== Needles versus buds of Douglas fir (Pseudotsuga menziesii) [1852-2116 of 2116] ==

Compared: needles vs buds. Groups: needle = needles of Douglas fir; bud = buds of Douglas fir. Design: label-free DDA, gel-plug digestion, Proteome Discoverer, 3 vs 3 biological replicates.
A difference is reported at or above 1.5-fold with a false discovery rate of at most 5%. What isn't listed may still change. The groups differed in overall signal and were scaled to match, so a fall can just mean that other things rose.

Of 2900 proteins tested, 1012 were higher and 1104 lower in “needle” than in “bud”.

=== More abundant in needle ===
Id	Name	Fold change	Replicates agreeing
PSME_00025791-RA	triosephosphate isomerase, chloroplastic	2×	3/3
PSME_00032248-RA	probable mannitol dehydrogenase	2×	3/3
PSME_00001340-RA	succinate dehydrogenase	2×	3/3
PSME_00025376-RA	dipeptidyl-peptidase 5-like	2×	3/3
PSME_00017396-RA	ureidoglycolate hydrolase, putative	2×	3/3
PSME_00000627-RA	lysosomal alpha-mannosidase-like isoform 1	2×	3/3
PSME_00017326-RA	ATP-sulfurylase 3, chloroplastic	2×	3/3
PSME_00013998-RA	protein transport protein Sec24-like At4g32640 isoform X2	2×	3/3
PSME_00022726-RA	bifunctional aspartate aminotransferase and glutamate/aspartate-prephenate aminotransferase-like	2×	3/3
PSME_00000183-RA	eukaryotic translation initiation factor 2 subunit 3-like	2×	3/3
PSME_00044321-RA	isoflavone reductase-like protein	2×	3/3
PSME_00020650-RA	probable galactinol--sucrose galactosyltransferase 2 isoform X1	2×	3/3
PSME_00006299-RA	methylthioribose kinase	2×	3/3
PSME_00027493-RA	stem-specific protein TSJT1-like	2×	3/3
PSME_00026579-RA	S-adenosylmethionine synthase 5	2×	3/3
PSME_00036403-RA	long chain acyl-CoA synthetase 9, chloroplastic-like	1.9×	3/3
PSME_00008131-RA	protein WEAK CHLOROPLAST MOVEMENT UNDER BLUE LIGHT 1	1.9×	3/3
PSME_00027809-RA	3-dehydroquinate synthase, chloroplastic	1.9×	3/3
PSME_00007302-RA	In2-1 protein	1.9×	3/3
PSME_00036537-RA	probable ribose-5-phosphate isomerase 3, chloroplastic	1.9×	3/3
PSME_00001455-RA	Glucose-6-phosphate isomerase isoform 1	1.9×	3/3
PSME_00021635-RA	Peroxidase superfamily protein	1.9×	3/3
PSME_00024193-RA	coatomer subunit alpha-1	1.9×	3/3
PSME_00015693-RA	NADH dehydrogenase	1.9×	3/3
PSME_00025997-RA	peptide methionine sulfoxide reductase B5-like isoform X1	1.9×	3/3
PSME_00033711-RA	triosephosphate isomerase, chloroplastic	1.9×	3/3
PSME_00030070-RA	beta-glucosidase 12-like isoform X2	1.9×	3/3
PSME_00015720-RA	peroxisomal membrane protein 11C-like	1.9×	3/3
PSME_00031252-RA	hypersensitive-induced response protein 1	1.9×	3/3
PSME_00057057-RA	serine carboxypeptidase-like enzyme	1.9×	3/3
PSME_00016025-RA	peroxidase 12	1.9×	3/3
PSME_00052572-RA	zerumbone synthase	1.9×	3/3
PSME_00017219-RA	uncharacterized GPI-anchored protein At1g61900-like	1.9×	3/3
PSME_00044960-RA	4-hydroxyphenylpyruvate dioxygenase	1.9×	3/3
PSME_00036384-RA	DNA-directed RNA polymerases II and V subunit 8A-like	1.9×	3/3
PSME_00016809-RA	pyruvate dehydrogenase E1 component subunit alpha, mitochondrial	1.9×	3/3
PSME_00004217-RA	mannosyl-oligosaccharide 1,2-alpha-mannosidase MNS3 isoform X2	1.9×	3/3
PSME_00017170-RA	probable aldo-keto reductase 1-like	1.9×	3/3
PSME_00028715-RA	prohibitin-1, mitochondrial	1.9×	3/3
PSME_00019283-RA	phosphoglucomutase, chloroplastic-like isoform X1	1.9×	3/3
PSME_00034293-RA	plastidial pyruvate kinase 2-like	1.9×	3/3
PSME_00017472-RA	large proline-rich protein BAG6-like	1.9×	3/3
PSME_00040849-RA	ATP synthase F1 subunit 1 (mitochondrion)	1.9×	3/3
PSME_00019416-RA	cyprosin	1.9×	3/3
PSME_00034257-RA	UDP-glycosyltransferase 86A1-like	1.9×	3/3
PSME_00021898-RA	beta-D-xylosidase 4-like	1.9×	3/3
PSME_00049252-RA	porin family protein	1.8×	3/3
PSME_00048866-RA	aminoacylase-1 isoform X2	1.8×	3/3
PSME_00026580-RA	S-adenosylmethionine synthase 2	1.8×	3/3
PSME_00016306-RA	40S ribosomal protein S19-3	1.8×	3/3
PSME_00047444-RA	aminoacyl tRNA synthase complex-interacting multifunctional protein 1	1.8×	3/3
PSME_00025477-RA	L-galactono-1,4-lactone dehydrogenase, mitochondrial	1.8×	3/3
PSME_00047699-RA	probable sarcosine oxidase	1.8×	3/3
PSME_00013274-RA	glutathione synthetase, chloroplastic	1.8×	3/3
PSME_00008316-RA	probable pectinesterase/pectinesterase inhibitor 51	1.8×	3/3
PSME_00008320-RA	probable pectinesterase/pectinesterase inhibitor 51	1.8×	3/3
PSME_00045024-RA	probable aldo-keto reductase 4	1.8×	3/3
PSME_00002055-RA	pyruvate dehydrogenase E1 component subunit beta-2, mitochondrial	1.8×	3/3
PSME_00013238-RA	phosphoglucomutase, cytoplasmic 2	1.8×	3/3
PSME_00008439-RA	protein SLOW GREEN 1, chloroplastic	1.8×	3/3
PSME_00012237-RA	NADPH--cytochrome P450 reductase-like	1.8×	3/3
PSME_00017628-RA	H/ACA ribonucleoprotein complex subunit 2-like protein	1.8×	3/3
PSME_00055102-RA	probable S-adenosylmethionine-dependent methyltransferase At5g38100	1.8×	3/3
PSME_00017172-RA	probable aldo-keto reductase 1 isoform X3	1.8×	3/3
PSME_00005262-RA	bifunctional UDP-glucose 4-epimerase and UDP-xylose 4-epimerase 1 isoform X2	1.8×	3/3
PSME_00010490-RA	30S ribosomal protein S9, chloroplastic-like	1.8×	3/3
PSME_00043045-RA	12-oxophytodienoate reductase 2-like isoform X1	1.8×	2/2
PSME_00043417-RA	probable 6-phosphogluconolactonase 4, chloroplastic-like	1.8×	3/3
PSME_00002058-RA	UTP--glucose-1-phosphate uridylyltransferase-like	1.8×	3/3
PSME_00013075-RA	thioredoxin reductase NTRB-like	1.8×	3/3
PSME_00045632-RA	Multimeric translocon complex in the outer envelope membrane 132	1.8×	3/3
PSME_00016870-RA	xylose isomerase-like	1.7×	3/3
PSME_00005866-RA	citrate synthase, glyoxysomal	1.7×	3/3
PSME_00001416-RA	sulfite oxidase-like isoform X2	1.7×	3/3
PSME_00056370-RA	esterase/lipase/thioesterase family protein	1.7×	3/3
PSME_00006766-RA	acyl-coenzyme A thioesterase 9, mitochondrial	1.7×	3/3
PSME_00027090-RA	dihydrolipoyllysine-residue succinyltransferase component of 2-oxoglutarate dehydrogenase complex 2, mitochondrial	1.7×	3/3
PSME_00017936-RA	dihydrolipoyllysine-residue acetyltransferase component 2 of pyruvate dehydrogenase complex, mitochondrial-like isoform X2	1.7×	3/3
ALDOA	Fructose-bisphosphate aldolase A	1.7×	3/3
PSME_00021059-RA	glucose-6-phosphate isomerase 1, chloroplastic	1.7×	3/3
PSME_00031572-RA	MLP-like protein 423	1.7×	3/3
PSME_00029555-RA	folic acid synthesis protein fol1-like isoform X3	1.7×	3/3
PSME_00023315-RA	copper chaperone for superoxide dismutase, chloroplastic	1.7×	3/3
PSME_00001498-RA	glucan endo-1,3-beta-glucosidase 7	1.7×	3/3
PSME_00000046-RA	sucrose synthase 2	1.7×	3/3
PSME_00006079-RA	CBS domain-containing protein CBSX3, mitochondrial-like	1.7×	3/3
PSME_00005067-RA	target of Myb protein 1	1.7×	3/3
PSME_00008135-RA	elongation factor Tu, mitochondrial-like isoform X1	1.7×	3/3
PSME_00040896-RA	NADH dehydrogenase	1.7×	3/3
PSME_00054975-RA	arogenate dehydratase 3, chloroplastic	1.7×	3/3
PSME_00026116-RA	NADH dehydrogenase	1.7×	3/3
PSME_00009850-RA	transmembrane protein 214	1.7×	3/3
PSME_00005366-RA	gamma carbonic anhydrase 1, mitochondrial	1.7×	3/3
PSME_00013533-RA	protoporphyrinogen oxidase, mitochondrial isoform X1	1.7×	3/3
PSME_00036809-RA	nucleoside diphosphate kinase 2, chloroplastic	1.7×	3/3
PSME_00041840-RA	serine hydroxymethyltransferase 4	1.7×	3/3
PSME_00055637-RA	heat shock protein, putative	1.7×	3/3
PSME_00039505-RA	xylulose kinase-like isoform X3	1.6×	3/3
PSME_00000058-RA	chaperonin 60 subunit beta 2, chloroplastic isoform X2	1.6×	3/3
PSME_00025702-RA	acetyl-CoA acetyltransferase, cytosolic 1	1.6×	3/3
PSME_00050777-RA	profilin-2	1.6×	3/3
PSME_00038973-RA	arogenate dehydratase/prephenate dehydratase 6, chloroplastic-like	1.6×	3/3
PSME_00024151-RA	malate dehydrogenase, glyoxysomal-like isoform X1	1.6×	3/3
PSME_00033087-RA	outer envelope pore protein 24A, chloroplastic-like	1.6×	3/3
PSME_00012872-RA	Copper ion binding isoform 1	1.6×	3/3
PSME_00006921-RA	N-alpha-acetyltransferase 16, NatA auxiliary subunit-like	1.6×	3/3
PSME_00012922-RA	probable NAD(P)H dehydrogenase (quinone) FQR1-like 1	1.6×	3/3
PSME_00032790-RA	formate--tetrahydrofolate ligase-like	1.6×	3/3
PSME_00026624-RA	Stearoy-ACP desaturase	1.6×	3/3
PSME_00006219-RA	4-coumarate--CoA ligase-like 7	1.6×	3/3
PSME_00053194-RA	phosphoserine aminotransferase 2, chloroplastic-like, partial	1.6×	3/3
PSME_00002089-RA	heat shock protein 83-like	1.6×	3/3
PSME_00000044-RA	protein argonaute 1-like isoform X1	1.6×	3/3
PSME_00000846-RA	D-3-phosphoglycerate dehydrogenase 1, chloroplastic	1.6×	3/3
PSME_00000476-RA	ATP-dependent chaperone ClpB	1.6×	3/3
PSME_00055015-RA	6-phosphogluconate dehydrogenase, decarboxylating 1, chloroplastic-like isoform X3	1.6×	3/3
PSME_00005603-RA	Asparagine synthetase 3 isoform 3	1.6×	3/3
PSME_00001652-RA	NADH dehydrogenase	1.6×	3/3
PSME_00021145-RA	phosphoribosylformylglycinamidine cyclo-ligase, chloroplastic/mitochondrial	1.6×	3/3
PSME_00003809-RA	Maf protein-like protein	1.6×	3/3
PSME_00005834-RA	translocase of chloroplast 34, chloroplastic	1.6×	3/3
PSME_00018109-RA	DEAD-box ATP-dependent RNA helicase 3, chloroplastic	1.5×	3/3
PSME_00047213-RA	cell division cycle protein 48 homolog	1.5×	3/3
PSME_00024381-RA	GEM-like protein 5	1.5×	3/3
PSME_00018317-RA	protein TOC75-3, chloroplastic	1.5×	3/3
PSME_00011032-RA	gamma aminobutyrate transaminase 3, chloroplastic	1.5×	3/3
PSME_00008845-RA	elongation factor 1-gamma 2-like	1.5×	3/3
PSME_00027039-RA	hexokinase	1.5×	3/3
PSME_00033903-RA	L-ascorbate peroxidase, cytosolic	1.5×	3/3
PSME_00021535-RA	aspartate-semialdehyde dehydrogenase	1.5×	3/3
PSME_00013486-RA	ATP synthase subunit gamma, mitochondrial	1.5×	3/3
PSME_00015044-RA	universal stress protein A-like protein	1.5×	3/3
PSME_00013095-RA	2-oxoglutarate dehydrogenase, mitochondrial	1.5×	3/3
PSME_00028587-RA	GDP-mannose-3',5'-epimerase	1.5×	3/3
PSME_00009823-RA	UDP-glycosyltransferase 74F2-like	1.5×	3/3

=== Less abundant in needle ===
Gene or accession	Name	Fold change	Replicates agreeing
PSME_00048815-RA	DNA-directed RNA polymerases II, IV and V subunit 3	1.8×	3/3
PSME_00018978-RA	probable methionine--tRNA ligase	1.8×	3/3
PSME_00004521-RA	protein DCL, chloroplastic-like	1.8×	3/3
PSME_00023672-RA	eukaryotic translation initiation factor 3 subunit B-like	1.8×	3/3
PSME_00005064-RA	protein disulfide isomerase-like 2-3	1.8×	3/3
PSME_00040080-RA	protein ELC-like	1.8×	3/3
PSME_00016340-RA	alpha-mannosidase 2x	1.8×	3/3
PSME_00023289-RA	dynamin-related protein 1E	1.8×	3/3
PSME_00041933-RA	probable bifunctional riboflavin biosynthesis protein RIBA 1, chloroplastic	1.8×	3/3
PSME_00005438-RA	60S ribosomal protein L17-2	1.8×	3/3
PSME_00055932-RA	poly(rC)-binding protein 1-like	1.8×	3/3
PSME_00001930-RA	alanine aminotransferase 2	1.8×	3/3
PSME_00030232-RA	probable aquaporin PIP2-8	1.8×	3/3
PSME_00005065-RA	protein disulfide isomerase-like 2-3	1.8×	3/3
PSME_00001438-RA	proteasome subunit beta type-2-B	1.8×	3/3
PSME_00028690-RA	probable serine/threonine-protein kinase At4g35230	1.8×	3/3
PSME_00048762-RA	beta-amylase 1, chloroplastic	1.8×	3/3
PSME_00035421-RA	60S ribosomal protein L38	1.8×	3/3
PSME_00037764-RA	peptidyl-prolyl cis-trans isomerase	1.8×	3/3
PSME_00044581-RA	grpE protein homolog, mitochondrial-like isoform X2	1.8×	3/3
PSME_00016408-RA	heat shock 70 kDa protein 15-like	1.8×	3/3
PSME_00003908-RA	1,2-dihydroxy-3-keto-5-methylthiopentene dioxygenase 2	1.8×	3/3
PSME_00011553-RA	26S protease regulatory subunit 7	1.8×	3/3
PSME_00033648-RA	small nuclear ribonucleoprotein E isoform X1	1.8×	3/3
PSME_00011436-RA	carbamoyl-phosphate synthase small chain, chloroplastic-like	1.8×	3/3
PSME_00015525-RA	probable tRNA (guanine(26)-N(2))-dimethyltransferase 2	1.8×	3/3
PSME_00056457-RA		1.8×	3/3
PSME_00023645-RA	SUMO-activating enzyme subunit 2	1.8×	3/3
PSME_00051101-RA	monothiol glutaredoxin-S17	1.8×	3/3
PSME_00007624-RA	N-terminal nucleophile aminohydrolases (Ntn hydrolases) superfamily protein isoform 1	1.8×	3/3
PSME_00010903-RA	luminal-binding protein	1.8×	3/3
PSME_00033145-RA	40S ribosomal protein S15 isoform X2	1.8×	3/3
PSME_00019009-RA	LETM1 and EF-hand domain-containing protein 1, mitochondrial	1.8×	3/3
PSME_00028204-RA	3-demethylubiquinone-9 3-methyltransferase domain protein	1.8×	3/3
PSME_00037360-RA	60S ribosomal protein L10a-1-like	1.8×	3/3
PSME_00011759-RA	histone H3.3-like	1.8×	3/3
PSME_00022237-RA	zinc finger CCHC domain-containing protein 8	1.7×	3/3
PSME_00006762-RA	short-chain dehydrogenase reductase 2a-like	1.7×	3/3
PSME_00001556-RA	not_annotated	1.7×	2/2
PSME_00049782-RA	protein STABILIZED1	1.7×	3/3
PSME_00019076-RA	Uncharacterized protein TCM_025858	1.7×	3/3
PSME_00002566-RA	dihydrolipoyllysine-residue acetyltransferase component 4 of pyruvate dehydrogenase complex, chloroplastic	1.7×	3/3
PSME_00005336-RA	dynamin-2A-like	1.7×	3/3
PSME_00004177-RA	V-type proton ATPase catalytic subunit A	1.7×	3/3
PSME_00017173-RA	probable aldo-keto reductase 1	1.7×	3/3
PSME_00009588-RA	acyl-CoA-binding domain-containing protein 4-like isoform X2	1.7×	3/3
PSME_00013828-RA	beta-adaptin-like protein C	1.7×	3/3
PSME_00008973-RA		1.7×	3/3
PSME_00024161-RA	adenosine kinase 2	1.7×	3/3
PSME_00001168-RA	3-isopropylmalate dehydratase large subunit	1.7×	3/3
PSME_00005924-RA	peroxidase A2-like	1.7×	3/3
PSME_00033636-RA	60S ribosomal protein L18a	1.7×	3/3
PSME_00005428-RA	glycerophosphodiester phosphodiesterase GDPDL6	1.7×	3/3
PSME_00035616-RA	desumoylating isopeptidase 1-like	1.7×	3/3
PSME_00045694-RA	caffeoylshikimate esterase	1.7×	3/3
PSME_00005860-RA	eukaryotic peptide chain release factor GTP-binding subunit, putative	1.7×	3/3
PSME_00018930-RA	mitochondrial Rho GTPase 1-like isoform X1	1.7×	3/3
PSME_00017034-RA	40S ribosomal protein S12-like	1.7×	3/3
PSME_00016521-RA	electron transporter, putative	1.7×	3/3
PSME_00011004-RA	cell division protein FtsZ homolog 1, chloroplastic	1.7×	3/3
PSME_00044004-RA	nitrogen regulatory protein P-II homolog	1.7×	3/3
PSME_00005505-RA	nitrile-specifier protein 5	1.7×	2/2
PSME_00002982-RA	Uncharacterized protein L484_022390	1.7×	3/3
PSME_00020743-RA	3-phosphoshikimate 1-carboxyvinyltransferase 2	1.7×	3/3
PSME_00000790-RA	cullin-4	1.7×	3/3
PSME_00010968-RA	T-complex protein 1 subunit gamma	1.7×	3/3
PSME_00009858-RA	amidophosphoribosyltransferase, chloroplastic-like	1.7×	3/3
PSME_00001070-RA	Alcohol dehydrogenase 1	1.7×	3/3
PSME_00008159-RA	dolichyl-diphosphooligosaccharide--protein glycosyltransferase subunit 2, partial	1.7×	3/3
PSME_00052927-RA	ubiquitin-conjugating enzyme E2 5A-like	1.7×	3/3
PSME_00040367-RA	U2 small nuclear ribonucleoprotein A' isoform X2	1.6×	3/3
PSME_00030975-RA	NEDD8-activating enzyme E1 regulatory subunit-like	1.6×	3/3
PSME_00052218-RA	probable polygalacturonase non-catalytic subunit JP650	1.6×	3/3
PSME_00000323-RA		1.6×	3/3
PSME_00024920-RA	IAA-amino acid hydrolase ILR1-like 6	1.6×	3/3
PSME_00025749-RA	proliferation-associated protein 2G4 isoform X1	1.6×	3/3
PSME_00001090-RA	clathrin heavy chain 1-like	1.6×	3/3
PSME_00037344-RA	17.6 kDa class I heat shock protein-like	1.6×	3/3
PSME_00010876-RA	probable prolyl 4-hydroxylase 4	1.6×	3/3
PSME_00035590-RA	PTI1-like tyrosine-protein kinase 1 isoform X1	1.6×	3/3
PSME_00001579-RA		1.6×	3/3
PSME_00012043-RA	aldose 1-epimerase family protein	1.6×	3/3
PSME_00003471-RA	26S proteasome non-ATPase regulatory subunit 1 homolog A	1.6×	3/3
PSME_00000764-RA	carbamoyl-phosphate synthase large chain, chloroplastic-like	1.6×	3/3
PSME_00026916-RA	bifunctional purine biosynthesis protein, putative	1.6×	3/3
PSME_00008711-RA	proteasome subunit alpha type-2-B	1.6×	3/3
PSME_00055207-RA	heat shock cognate 70 kDa protein 2-like	1.6×	3/3
PSME_00048855-RA	methyl-CpG-binding domain-containing protein 11-like	1.6×	3/3
PSME_00018127-RA	4-hydroxy-tetrahydrodipicolinate synthase, chloroplastic-like	1.6×	3/3
PSME_00007301-RA	60S ribosomal protein L35a-3-like	1.6×	3/3
PSME_00032739-RA	KH domain-containing protein At4g18375-like	1.6×	3/3
PSME_00033280-RA	importin alpha, putative	1.6×	3/3
PSME_00011577-RA	GDSL esterase/lipase At2g04570-like	1.6×	3/3
PSME_00031028-RA	UDP-glucuronic acid decarboxylase 2-like	1.6×	3/3
PSME_00000801-RA	cyclophilin, putative	1.6×	3/3
PSME_00014266-RA	protein disulfide-isomerase like 2-1	1.6×	3/3
PSME_00007391-RA	gamma carbonic anhydrase-like 1, mitochondrial	1.6×	3/3
PSME_00019615-RA	DNA polymerase alpha subunit B	1.6×	3/3
PSME_00035525-RA	EH domain-containing protein 1-like isoform X2	1.6×	3/3
PSME_00028884-RA	heat shock 70 kDa protein 8	1.6×	3/3
PSME_00005937-RA	calnexin homolog	1.6×	3/3
PSME_00000620-RA	probable aldehyde dehydrogenase	1.6×	3/3
PSME_00048526-RA	ubiquitin-fold modifier-conjugating enzyme 1	1.6×	3/3
PSME_00027950-RA	uridine 5'-monophosphate synthase	1.6×	3/3
PSME_00006653-RA	3-ketoacyl-CoA thiolase 2, peroxisomal isoform X1	1.6×	3/3
PSME_00022434-RA	ubiquitin carboxyl-terminal hydrolase 14 isoform X2	1.6×	3/3
PSME_00025842-RA	internal alternative NAD(P)H-ubiquinone oxidoreductase A1, mitochondrial-like	1.6×	3/3
PSME_00000532-RA	ketol-acid reductoisomerase, chloroplastic	1.6×	3/3
PSME_00000594-RA	putative 4-hydroxy-4-methyl-2-oxoglutarate aldolase 2	1.6×	3/3
PSME_00002768-RA	5-methyltetrahydropteroyltriglutamate--homocysteine methyltransferase 1	1.6×	3/3
PSME_00046623-RA	12-oxophytodienoate reductase 7	1.6×	3/3
PSME_00036015-RA	tyrosine--tRNA ligase, cytoplasmic isoform X2	1.6×	3/3
PSME_00040445-RA	poly(rC)-binding protein 4	1.6×	3/3
PSME_00029121-RA	outer envelope protein 61	1.6×	3/3
PSME_00000126-RA	methylmalonate-semialdehyde dehydrogenase	1.6×	3/3
PSME_00035372-RA	ATP sulfurylase 2	1.6×	3/3
PSME_00052990-RA	mitochondrial import receptor subunit TOM20-like	1.6×	3/3
PSME_00040315-RA	26S proteasome regulatory subunit 4 homolog B	1.5×	3/3
PSME_00034714-RA	DEAD-box ATP-dependent RNA helicase 2	1.5×	3/3
PSME_00028051-RA	outer envelope pore protein 16-2, chloroplastic-like isoform X2	1.5×	3/3
PSME_00042423-RA	60S ribosomal protein L10	1.5×	3/3
PSME_00010785-RA	10 kDa chaperonin-like	1.5×	3/3
PSME_00038015-RA	ankyrin repeat domain-containing protein 2	1.5×	3/3
PSME_00014493-RA	annexin D1-like	1.5×	3/3
PSME_00033691-RA	mitochondrial import receptor subunit TOM9-2-like	1.5×	3/3
PSME_00000537-RA	ruBisCO large subunit-binding protein subunit alpha isoform X1	1.5×	3/3
PSME_00013995-RA	Methylenetetrahydrofolate reductase family protein	1.5×	3/3
PSME_00030056-RA	luminal-binding protein 5	1.5×	3/3
PSME_00037505-RA	translocon-associated protein subunit alpha-like	1.5×	3/3
PSME_00020211-RA	putative glucose-6-phosphate 1-epimerase	1.5×	3/3